## AB hydrolase-1 domain-containing protein (LOC100789212) in Glycine max [I1K9B3]

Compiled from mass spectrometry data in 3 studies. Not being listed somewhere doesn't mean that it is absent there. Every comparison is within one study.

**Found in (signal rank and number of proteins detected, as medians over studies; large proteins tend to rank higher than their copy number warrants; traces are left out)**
* leaf	no. 2100 of 7200 (1 study)
* root	no. 2200 of 5500 (1 study)
* alternative protein food	no. 3000 of 4300 (1 study)